**ARHGAP33 (Rho GTPase-activating protein 33), Homo sapiens**

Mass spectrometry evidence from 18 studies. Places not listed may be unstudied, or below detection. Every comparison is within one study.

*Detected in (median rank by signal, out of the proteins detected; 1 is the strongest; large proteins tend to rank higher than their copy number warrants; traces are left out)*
cortical organoids: no. 2200 of 6100 (1 study)
iPSC-derived neurons: no. 4200 of 7600 (2 studies, 4000 to 4500)
iPSC-derived dopaminergic neurons: no. 4700 of 8800 (1 study)
cerebral organoids: no. 4200 of 6800 (2 studies, 3600 to 4800)
prefrontal cortex: no. 4800 of 8500 (1 study)
retinal pigment epithelium: no. 4900 of 7100 (1 study)
Merkel cell carcinoma xenograft tumor (Homo sapiens with Mus musculus): no. 6100 of 11000 (1 study)
medulloblastoma: no. 5500 of 8200 (1 study)
medulloblastoma tumor: no. 5600 of 8300 (1 study)
iPSC-derived neural cells: no. 5600 of 8300 (1 study)

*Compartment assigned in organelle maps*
plasma membrane: iNeurons

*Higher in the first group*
cortical organoids (IDMA medium) vs undifferentiated iPSCs [10-week cortical organoids differentiated from human induced pluripotent stem cells vs human induced pluripotent stem cells (UCLiOO017-A-1 line)]: quantified only in IDMA organoid (n=3)
cortical organoids (BrainPhys medium) vs undifferentiated iPSCs [10-week cortical organoids differentiated from human induced pluripotent stem cells vs human induced pluripotent stem cells (UCLiOO017-A-1 line)]: quantified only in BrainPhys organoid (n=3)
Ngn2-induced neurons (18 days) vs hiPSCs [human hiPSC-derived Ngn2-induced neurons vs human hiPSCs]: 6.2-fold (n=2)
day 6 vs day 0 of neuronal differentiation [H9 human embryonic stem cells differentiating into induced neurons by NGN2 induction]: 1.6-fold (n=2)
day 8 vs day 0 of neuronal differentiation [H9 human embryonic stem cells differentiating into induced neurons by NGN2 induction]: 2-fold (n=2)
day 10 vs day 0 of neuronal differentiation [H9 human embryonic stem cells differentiating into induced neurons by NGN2 induction]: 2.6-fold (n=2)
day 12 vs day 0 of neuronal differentiation [H9 human embryonic stem cells differentiating into induced neurons by NGN2 induction]: 2.9-fold (n=2)
day 7 of neuronal induction vs undifferentiated iPSCs [human iPSC-derived cells carrying doxycycline-inducible NGN2, cultured feeder-free]: quantified only in Day 7 neurons (n=3)
day 14 of neuronal induction vs undifferentiated iPSCs [human iPSC-derived cells carrying doxycycline-inducible NGN2, cultured feeder-free]: quantified only in Day 14 neurons (n=3)
day 7 of neuronal differentiation vs undifferentiated iPSCs [human KOLF2.1J iPSCs differentiated into neurons in culture]: 5.9-fold (n=5)
day 10 of neuronal differentiation vs undifferentiated iPSCs [human KOLF2.1J iPSCs differentiated into neurons in culture]: 8.8-fold (n=5)
day 14 of neuronal differentiation vs undifferentiated iPSCs [human KOLF2.1J iPSCs differentiated into neurons in culture]: 10-fold (n=5)
day 21 of neuronal differentiation vs undifferentiated iPSCs [human KOLF2.1J iPSCs differentiated into neurons in culture]: 12-fold (n=5)
day 28 of neuronal differentiation vs undifferentiated iPSCs [human KOLF2.1J iPSCs differentiated into neurons in culture]: 11-fold (n=5)
12 h after enzymatic dissociation vs undissociated monolayer [human induced pluripotent stem cell-derived retinal pigment epithelium monolayers]: 2-fold (n=3)

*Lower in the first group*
H1N1 (MOI 5, 48 h) vs mock infection [human iPSC-derived (KOLF2.1J) neurons differentiated for 21 days]: 1.6-fold (n=3)

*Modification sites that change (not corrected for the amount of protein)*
S570 phosphorylation (O14559): 4 days vs 0 min of differentiation [human pluripotent stem cells differentiating into cerebral organoids]: 1.4-fold higher (n=4)
S570 phosphorylation (O14559): 8 days vs 0 min of differentiation [human pluripotent stem cells differentiating into cerebral organoids]: 1.7-fold higher (n=4)
S975 and/or S978 phosphorylation (O14559): 2 µM rosiglitazone vs solvent control [differentiated human SGBS adipocytes at day 12]: 16-fold higher (n=4)
S975 and/or S978 phosphorylation (O14559): differentiated adipocytes (solvent) vs preadipocytes [differentiated human SGBS adipocytes at day 12 vs human SGBS preadipocytes]: 12-fold lower (n=4)